Bos taurus NLRP8, NLR family pyrin domain containing 8

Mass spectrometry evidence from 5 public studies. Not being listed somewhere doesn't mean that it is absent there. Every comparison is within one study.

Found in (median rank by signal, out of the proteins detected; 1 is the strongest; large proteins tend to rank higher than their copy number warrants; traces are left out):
* embryo	rank 11 of 1700 (1 study)
* 8-12 cell embryo	rank 15 of 1600 (1 study)
* 4-6 cell embryo	rank 26 of 1600 (1 study)
* blastocyst	rank 41 of 2200 (2 studies)
* oocytes	rank 24 of 700 (2 studies, 9 to 39)